== Rhizobium favelukesii LPU83_pLPU83d_1816 – Cupin 2 conserved barrel domain-containing protein [W6SAM1] ==

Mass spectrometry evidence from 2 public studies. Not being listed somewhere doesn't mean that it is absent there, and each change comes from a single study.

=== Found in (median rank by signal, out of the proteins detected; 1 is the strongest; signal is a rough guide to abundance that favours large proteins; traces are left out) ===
• cultured cells; no. 2100 of 3300 (1 study)

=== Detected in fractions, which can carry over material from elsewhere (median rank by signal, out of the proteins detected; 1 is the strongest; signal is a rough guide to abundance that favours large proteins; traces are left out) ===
• cultured cells, culture medium; no. 290 of 1000 (1 study)
• cultured cells, cytosol; no. 400 of 1800 (1 study)